## SRSF1 (Serine/arginine-rich splicing factor 1) in Gallus gallus

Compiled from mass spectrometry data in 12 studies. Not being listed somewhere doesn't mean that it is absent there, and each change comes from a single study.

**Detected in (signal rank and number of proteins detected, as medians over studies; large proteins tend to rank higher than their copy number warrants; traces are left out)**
* brain	no. 84 of 6300 (1 study)
* chondrogenic micromass culture	no. 120 of 5900 (1 study)
* bursa of Fabricius (Gallus gallus with Reticuloendotheliosis virus)	no. 170 of 5600 (1 study)
* midbrain	no. 230 of 5800 (1 study)
* DT40 cells	no. 250 of 5100 (2 studies, 160 to 340)
* DF-1 cells	no. 280 of 2800 (1 study)
* DF-1 cells (Gallus gallus with Infectious bursal disease virus)	no. 300 of 2900 (1 study)
* liver	no. 430 of 5300 (1 study)
* upper beak epithelium	no. 400 of 1500 (1 study)
* egg tooth	no. 400 of 1400 (1 study)
* embryonic fibroblasts	no. 660 of 2300 (1 study)

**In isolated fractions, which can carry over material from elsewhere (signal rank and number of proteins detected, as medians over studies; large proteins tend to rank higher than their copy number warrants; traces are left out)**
* DT40 cells, chromatin	no. 60 of 4200 (1 study)

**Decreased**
* day 15 vs day 1 of chondrogenic culture [chondrogenic micromass cultures from chicken embryonic limb bud chondroprogenitor cells]: 1.6x (n=3)
* day 6 vs day 1 of chondrogenic culture [chondrogenic micromass cultures from chicken embryonic limb bud chondroprogenitor cells]: 1.7x (n=3)

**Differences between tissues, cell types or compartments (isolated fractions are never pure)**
* migrasomes (collagen) vs cell body [Gallus gallus embryo cells]: 2.5x lower (n=3)
* migrasomes (trypsin) vs cell body [Gallus gallus embryo cells]: 2.3x lower (n=2)

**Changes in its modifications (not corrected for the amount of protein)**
* S199+S201 phosphorylation (Q5ZML3): diapause (cold storage at 16 °C for about a week) vs fresh [chicken embryos (blastoderm)]: 1.9x lower (n=3)
* S199+S201 phosphorylation (Q5ZML3): 4 h incubation at 37.8 °C vs diapause [chicken embryos (blastoderm)]: 1.5x higher (n=3)